CBX3 Chromobox 3, Gallus gallus [A0A1D5PEX8]

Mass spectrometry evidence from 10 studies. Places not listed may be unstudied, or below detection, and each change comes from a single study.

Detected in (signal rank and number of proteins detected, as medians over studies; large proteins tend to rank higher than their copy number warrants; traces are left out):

  chondrogenic micromass culture; rank 510 of 5900 (1 study)
  DT40 cells; rank 920 of 5100 (2 studies, 640 to 1200)
  midbrain; rank 1100 of 5800 (1 study)
  embryonic fibroblasts; rank 800 of 2300 (1 study)
  bursa of Fabricius (Gallus gallus with Reticuloendotheliosis virus); rank 1700 of 5600 (1 study)
  brain; rank 2000 of 6300 (1 study)
  liver; rank 3300 of 5300 (1 study)

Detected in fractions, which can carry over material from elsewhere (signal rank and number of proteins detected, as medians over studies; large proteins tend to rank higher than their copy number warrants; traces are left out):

  DT40 cells, chromatin; rank 420 of 4200 (1 study)

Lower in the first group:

  chondrogenic micromass cultures from chicken embryonic limb bud chondroprogenitor cells | day 15 vs day 1 of chondrogenic culture | 1.8-fold (n=3)

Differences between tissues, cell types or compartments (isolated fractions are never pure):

  Gallus gallus embryo cells | migrasomes (collagen) vs cell body | 3.5-fold lower (n=3)
  Gallus gallus embryo cells | migrasomes (trypsin) vs cell body | 3.7-fold lower (n=2)

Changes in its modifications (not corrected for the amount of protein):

  S96+S100 phosphorylation (A0A1D5PEX8): chicken embryos (blastoderm) | 4 h incubation at 37.8 °C vs diapause | 1.4-fold higher (n=3)